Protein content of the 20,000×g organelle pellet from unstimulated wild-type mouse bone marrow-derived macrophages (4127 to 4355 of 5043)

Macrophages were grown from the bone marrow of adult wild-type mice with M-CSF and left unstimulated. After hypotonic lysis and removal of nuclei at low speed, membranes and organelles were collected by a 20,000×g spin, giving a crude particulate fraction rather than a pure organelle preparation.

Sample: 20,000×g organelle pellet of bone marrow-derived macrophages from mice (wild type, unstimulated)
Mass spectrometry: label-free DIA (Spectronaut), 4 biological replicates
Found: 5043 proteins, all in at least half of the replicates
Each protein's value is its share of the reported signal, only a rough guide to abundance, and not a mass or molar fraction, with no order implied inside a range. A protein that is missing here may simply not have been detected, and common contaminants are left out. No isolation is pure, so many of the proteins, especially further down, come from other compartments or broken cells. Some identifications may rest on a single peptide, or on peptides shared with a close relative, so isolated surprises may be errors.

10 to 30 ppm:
gene	protein	annotated_in
Adar	Double-stranded RNA-specific adenosine deaminase	cytoplasm and nucleus
Anapc7	Anaphase-promoting complex subunit 7	cytoplasm and cytoskeleton
Ankib1	Ankyrin repeat and IBR domain-containing protein 1	
Arfip2	Arfaptin-2	Golgi
Bag5	BAG family molecular chaperone regulator 5	
Bcl2l11	Bcl-2-like protein 11	membrane and mitochondrion
Btf3l4	Transcription factor BTF3 homolog 4	
C9orf72	Guanine nucleotide exchange factor C9orf72 homolog	nucleus and cytoplasm
Ccnb2	G2/mitotic-specific cyclin-B2	
Cwc15	Spliceosome-associated protein CWC15 homolog	nucleus
Dcun1d5	DCN1-like protein 5	nucleus and cytoplasm
Dcxr	L-xylulose reductase	membrane and apical cell membrane
Ei24	Etoposide-induced protein 2.4	nucleus and cytoplasm
Eng	Endoglin	cell membrane
Fam216a	Protein FAM216A	
Fibp	Acidic fibroblast growth factor intracellular-binding protein	nucleus and endomembrane system
Fnta	Protein farnesyltransferase/geranylgeranyltransferase type-1 subunit alpha	
Fto	Alpha-ketoglutarate-dependent dioxygenase FTO	nucleus and cytoplasm
Glmn	Glomulin	
Hmgn2	Non-histone chromosomal protein HMG-17	nucleus and cytoplasm
Hsd17b8	(3R)-3-hydroxyacyl-CoA dehydrogenase	mitochondrion
Ifit3	Interferon-induced protein with tetratricopeptide repeats 3	cytoplasm and mitochondrion
Ik	Protein Red	nucleus and nucleoplasm
Irf7	Interferon regulatory factor 7	nucleus and cytoplasm
Lats1	Serine/threonine-protein kinase LATS1	cytoplasm and cytoskeleton
Lrrc8d	Volume-regulated anion channel subunit LRRC8D	cell membrane and endoplasmic reticulum
Lztr1	Leucine-zipper-like transcriptional regulator 1	endomembrane system and recycling endosome
Map3k1	Mitogen-activated protein kinase kinase kinase 1	
Mcub	Calcium uniporter regulatory subunit MCUb, mitochondrial	mitochondrion
Mettl21A	Protein N-lysine methyltransferase METTL21A	cytoplasm
Mrps10	Small ribosomal subunit protein uS10m	mitochondrion
Mt-Cyb	Cytochrome b	mitochondrion
Ndufb9	NADH dehydrogenase [ubiquinone] 1 beta subcomplex subunit 9	mitochondrion
Nudt16l1	Tudor-interacting repair regulator protein	nucleus
Nup58	Nucleoporin p58/p45	nucleus and nuclear pore complex
Pank2	Pantothenate kinase 2, mitochondrial	cytoplasm and cytosol
Pimreg	Protein PIMREG	nucleus and nucleolus
Plpp2	Phospholipid phosphatase 2	membrane and cell membrane
Plscr2	Phospholipid scramblase 2	membrane
Ppp3cb	Serine/threonine-protein phosphatase 2B catalytic subunit beta isoform	cytoplasm
Pqbp1	Polyglutamine-binding protein 1	nucleus and cytoplasmic granule
Prim2	DNA primase large subunit	
Psenen	Gamma-secretase subunit PEN-2	endoplasmic reticulum and Golgi
Retreg1	Reticulophagy regulator 1	Golgi and endoplasmic reticulum
Rit1	GTP-binding protein Rit1	cell membrane
Sar1a	Small COPII coat GTPase SAR1A	endoplasmic reticulum and Golgi
Sh3bp2	SH3 domain-binding protein 2	
Smad1/Smad5	Mothers against decapentaplegic homolog 1	cytoplasm and nucleus
Spag7	Sperm-associated antigen 7	nucleus
Stard4	StAR-related lipid transfer protein 4	
Suclg2	Succinate--CoA ligase [GDP-forming] subunit beta, mitochondrial	mitochondrion
Tanc1	Protein TANC1	postsynaptic density
Tgtp2/Tgtp1	T-cell-specific guanine nucleotide triphosphate-binding protein 2	cytoplasm and endoplasmic reticulum
Tlr3	Toll-like receptor 3	endoplasmic reticulum and endosome membrane
Tlr9	Toll-like receptor 9	endoplasmic reticulum and endosome
Toe1	Target of EGR1 protein 1	nucleus and nucleolus
Utp20	Small subunit processome component 20 homolog	nucleus and nucleolus
Wdr33	pre-mRNA 3' end processing protein WDR33	nucleus
Wwp2	NEDD4-like E3 ubiquitin-protein ligase WWP2	nucleus
Xab2	Pre-mRNA-splicing factor SYF1	nucleus

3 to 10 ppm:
gene	protein	annotated_in
Abcb4	Phosphatidylcholine translocator ABCB4	cell membrane and apical cell membrane
Abhd17b	Alpha/beta hydrolase domain-containing protein 17B	cell membrane and recycling endosome membrane
Adgrl2	Adhesion G protein-coupled receptor L2	postsynaptic cell membrane
Akt2	RAC-beta serine/threonine-protein kinase	cytoplasm and nucleus
Ankrd10	Ankyrin repeat domain-containing protein 10	
Ano10	Anoctamin-10	cell membrane
Ap3s2	AP-3 complex subunit sigma-2	Golgi and cytoplasmic vesicle membrane
Arhgef40	Rho guanine nucleotide exchange factor 40	cytoplasm
Asrgl1	Isoaspartyl peptidase/L-asparaginase	cytoplasm
B4galt1	Beta-1,4-galactosyltransferase 1	Golgi and cell membrane
Bcas3	BCAS3 microtubule associated cell migration factor	nucleus and cytoplasm
Bckdk	Branched-chain alpha-ketoacid dehydrogenase kinase	mitochondrion
Bltp3b	Bridge-like lipid transfer protein family member 3B	cytoplasm and cytosol
Ccdc51	Mitochondrial potassium channel	mitochondrion
Cd2bp2	CD2 antigen cytoplasmic tail-binding protein 2	cytoplasm and nucleus
Cdc5l	Cell division cycle 5-like protein	nucleus and cytoplasm
Cdk11b	Cyclin-dependent kinase 11B	
Chd2	Chromodomain-helicase-DNA-binding protein 2	nucleus
Cmc1	COX assembly mitochondrial protein homolog	mitochondrion
Col18a1	Collagen alpha-1(XVIII) chain	secreted and extracellular space
Col1a2	Collagen alpha-2(I) chain	secreted and extracellular space
Coq8b	Atypical kinase COQ8B, mitochondrial	mitochondrion and cytoplasm
Cuta	Protein CutA	
Cux1	Protein CASP	Golgi
Dbt	Lipoamide acyltransferase component of branched-chain alpha-keto acid dehydrogenase complex, mitochondrial	mitochondrion
Ddx18	ATP-dependent RNA helicase DDX18	nucleus and nucleolus
Dgkd	Diacylglycerol kinase delta	cell membrane and membrane
Dstyk	Dual serine/threonine and tyrosine protein kinase	cytoplasm and cell membrane
Dtnbp1	Dysbindin	cytoplasm and cytoplasmic vesicle membrane
Ech1	Delta(3,5)-Delta(2,4)-dienoyl-CoA isomerase, mitochondrial	mitochondrion and peroxisome
Eci2	Enoyl-CoA delta isomerase 2	mitochondrion and peroxisome
Eml4	Echinoderm microtubule-associated protein-like 4	cytoplasm and cytoskeleton
Enpp1	Ectonucleotide pyrophosphatase/phosphodiesterase family member 1	cell membrane and basolateral cell membrane
Farp2	FERM, ARHGEF and pleckstrin domain-containing protein 2	
Fbxo22	F-box only protein 22	cytoplasm and myofibril
Fbxo3	F-box only protein 3	nucleus
Fbxo30	F-box only protein 30	
Frs2	Fibroblast growth factor receptor substrate 2	membrane
Fuca2	Plasma alpha-L-fucosidase	secreted
Gigyf1	GRB10-interacting GYF protein 1	
Gmds	GDP-mannose 4,6 dehydratase	
Golm1	Golgi membrane protein 1	Golgi
Gosr1	Golgi SNAP receptor complex member 1	Golgi
Grap2	GRB2-related adaptor protein 2	nucleus and cytoplasm
Grm1	Metabotropic glutamate receptor 1	cell membrane and postsynaptic cell membrane
Gstt3	Glutathione S-transferase theta-3	cytoplasm
Gtf2e1	General transcription factor IIE subunit 1	nucleus
Hax1	HCLS1-associated protein X-1	mitochondrion and endoplasmic reticulum
Hdac2	Histone deacetylase 2	nucleus and cytoplasm
Hexim1	Protein HEXIM1	nucleus and cytoplasm
Hirip3	HIRA-interacting protein 3	nucleus
Idua	Alpha-L-iduronidase	lysosome
Itga8	Integrin alpha-8	membrane and cell membrane
Itgb1bp1	Integrin beta-1-binding protein 1	nucleus and cytoplasm
Itpk1	Inositol-tetrakisphosphate 1-kinase	
Kif16b	Kinesin-like protein KIF16B	cytoplasm and cytoskeleton
Krit1	Krev interaction trapped protein 1	cytoplasm and cytoskeleton
Las1l	Ribosomal biogenesis protein LAS1L	nucleus and nucleolus
Lemd2	LEM domain-containing protein 2	nucleus and cytoplasm
Lmbrd2	G-protein coupled receptor-associated protein LMBRD2	cell membrane
Lrba	Lipopolysaccharide-responsive and beige-like anchor protein	cell membrane and endoplasmic reticulum
Lrrc20	Leucine-rich repeat-containing protein 20	
Lsm2	U6 snRNA-associated Sm-like protein LSm2	nucleus
Lyar	Cell growth-regulating nucleolar protein	nucleus and nucleolus
Marchf5	E3 ubiquitin-protein ligase MARCHF5	mitochondrion and endoplasmic reticulum
Mcat	Malonyl-CoA-acyl carrier protein transacylase, mitochondrial	mitochondrion
Mecr	Enoyl-[acyl-carrier-protein] reductase, mitochondrial	mitochondrion
Mepce	7SK snRNA methylphosphate capping enzyme	nucleus
Micall1	MICAL-like protein 1	recycling endosome membrane and late endosome membrane
Mindy3	Ubiquitin carboxyl-terminal hydrolase MINDY-3	nucleus
Minpp1	Multiple inositol polyphosphate phosphatase 1	endoplasmic reticulum and secreted
Mitd1	MIT domain-containing protein 1	late endosome membrane and midbody
Mmgt1	ER membrane protein complex subunit 5	endoplasmic reticulum and Golgi
Morf4l2	Mortality factor 4-like protein 2	nucleus
Mrpl16	Large ribosomal subunit protein uL16m	mitochondrion
Mrpl19	Large ribosomal subunit protein bL19m	mitochondrion
Mrpl4	Large ribosomal subunit protein uL4m	mitochondrion
Mrpl9	Large ribosomal subunit protein bL9m	mitochondrion
Mrps30	Large ribosomal subunit protein mL65	mitochondrion
Mtr	Methionine synthase	cytoplasm
Myef2	Myelin expression factor 2	nucleus
Naaa	N-acylethanolamine-hydrolyzing acid amidase	lysosome and membrane
Nat10	RNA cytidine acetyltransferase	nucleus and nucleolus
Naxd	ATP-dependent (S)-NAD(P)H-hydrate dehydratase	mitochondrion
Nck2	Cytoplasmic protein NCK2	cytoplasm and endoplasmic reticulum
Ndufa6	NADH dehydrogenase [ubiquinone] 1 alpha subcomplex subunit 6	mitochondrion
Nhlrc2	NHL repeat-containing protein 2	cytoplasm and cytosol
Nifk	MKI67 FHA domain-interacting nucleolar phosphoprotein	nucleus and nucleolus
Nol11	Nucleolar protein 11	nucleus and nucleolus
Nolc1	Nucleolar and coiled-body phosphoprotein 1	nucleus and nucleolus
Nostrin	Nostrin	cell membrane and cytoplasmic vesicle
Nup37	Nucleoporin Nup37	chromosome and centromere
Pafah2	Platelet-activating factor acetylhydrolase 2, cytoplasmic	cytoplasm and membrane
Pds5b	Sister chromatid cohesion protein PDS5 homolog B	nucleus
Peli3/Peli1	E3 ubiquitin-protein ligase pellino homolog 3	
Pex16	Peroxisomal membrane protein PEX16	peroxisome
Pigu	GPI-anchor transamidase component PIGU	endoplasmic reticulum
Plcb2	1-phosphatidylinositol 4,5-bisphosphate phosphodiesterase beta-2	
Plekhg3	Pleckstrin homology domain-containing family G member 3	cytoplasm and cytoskeleton
Plrg1	Pleiotropic regulator 1	nucleus
Pml	Protein PML	nucleus and nucleoplasm
Ppp1r2	Protein phosphatase inhibitor 2	
Pram1	PML-RARA-regulated adapter molecule 1	
Prpf4	U4/U6 small nuclear ribonucleoprotein Prp4	nucleus
Prpf40a	Pre-mRNA-processing factor 40 homolog A	nucleus
Prxl2a	Peroxiredoxin-like 2A	cytoplasm and secreted
Psmg3	Proteasome assembly chaperone 3	
Pspc1	Paraspeckle component 1	nucleus and nucleolus
Pus1	Pseudouridylate synthase 1 homolog	nucleus and cytoplasm
Q91WE4	UPF0729 protein C18orf32 homolog	endoplasmic reticulum and lipid droplet
Rabl6	Rab-like protein 6	nucleus and cytoplasm
Rae1	mRNA export factor	cytoplasm and nucleus
Ralbp1	RalA-binding protein 1	cell membrane and cytoplasm
Raver1	Ribonucleoprotein PTB-binding 1	nucleus and cytoplasm
Rbm25	RNA-binding protein 25	nucleus and cytoplasm
Rbsn	Rabenosyn-5	cell membrane and early endosome membrane
Rdh13	Retinol dehydrogenase 13	mitochondrion
Rgs1	Regulator of G-protein signaling 1	cell membrane and cytoplasm
Rimoc1	RAB7A-interacting MON1-CCZ1 complex subunit 1	cytoplasm and cytosol
Rmc1	Regulator of MON1-CCZ1 complex	lysosome and late endosome membrane
Rnf123	E3 ubiquitin-protein ligase RNF123	cytoplasm
Rnf128	E3 ubiquitin-protein ligase RNF128	cytoplasm and endomembrane system
Rngtt	mRNA-capping enzyme	nucleus
Rpl37	Large ribosomal subunit protein eL37	cytoplasm
Rprd1b	Regulation of nuclear pre-mRNA domain-containing protein 1B	nucleus
Rps6ka4	Ribosomal protein S6 kinase alpha-4	nucleus
Rrs1	Ribosome biogenesis regulatory protein homolog	nucleus and nucleolus
Rtf2	Replication termination factor 2	chromosome
Safb	Scaffold attachment factor B1	nucleus
Sars2	Serine--tRNA ligase, mitochondrial	mitochondrion
Sart1	U4/U6.U5 tri-snRNP-associated protein 1	nucleus
Scfd2	Sec1 family domain-containing protein 2	
Sf3b5	Splicing factor 3B subunit 5	nucleus
Sh3pxd2a	SH3 and PX domain-containing protein 2A	cytoplasm and cell projection
Ska3	SKA complex subunit 3	cytoplasm and cytoskeleton
Slc17a5	Sialin	basolateral cell membrane and cytoplasmic vesicle
Slc22a4	Solute carrier family 22 member 4	apical cell membrane and mitochondrion
Slc29a3	Equilibrative nucleoside transporter 3	lysosome and late endosome membrane
Slc2a9	Solute carrier family 2, facilitated glucose transporter member 9	basolateral cell membrane and apical cell membrane
Slc35b1	Solute carrier family 35 member B1	endoplasmic reticulum
Slc36a1	Proton-coupled amino acid transporter 1	cell membrane and apical cell membrane
Smg1	Serine/threonine-protein kinase SMG1	nucleus and cytoplasm
Sms	Spermine synthase	
Snrpc	U1 small nuclear ribonucleoprotein C	nucleus
Socs3	Suppressor of cytokine signaling 3	
Sp110	Sp110 nuclear body protein	nucleus
Spdl1	Protein Spindly	cytoplasm and cytoskeleton
Srp19	Signal recognition particle 19 kDa protein	cytoplasm and nucleus
Surf1	Surfeit locus protein 1	mitochondrion
Surf6	Surfeit locus protein 6	nucleus and nucleoplasm
Taf6	Transcription initiation factor TFIID subunit 6	nucleus
Taf8	Transcription initiation factor TFIID subunit 8	nucleus and cytoplasm
Tm9sf1	Transmembrane 9 superfamily member 1	lysosome and cytoplasmic vesicle
Tmem120a	Transmembrane protein 120A	cell membrane and nucleus
Tmem63b	Mechanosensitive cation channel TMEM63B	cell membrane and endoplasmic reticulum
Tmem87a	Transmembrane protein 87A	cell membrane and Golgi
Tnnc2	Troponin C, skeletal muscle	
Tor1a	Torsin-1A	endoplasmic reticulum and nucleus
Trabd	TraB domain-containing protein	
Trim30a	Tripartite motif-containing protein 30A	cytoplasm and nucleus
Trpc4ap	Short transient receptor potential channel 4-associated protein	cytoplasm and perinuclear region
Tubgcp3	Gamma-tubulin complex component 3	cytoplasm and cytoskeleton
Tubgcp4	Gamma-tubulin complex component 4	cytoplasm and cytoskeleton
Ubap1	Ubiquitin-associated protein 1	cytoplasm and cytosol
Ube3a	Ubiquitin-protein ligase E3A	cytoplasm and nucleus
Wdr44	WD repeat-containing protein 44	cytoplasm and cytosol
Wdr5	WD repeat-containing protein 5	nucleus
Yipf6	Protein YIPF6	Golgi
Zfr	Zinc finger RNA-binding protein	nucleus and cytoplasm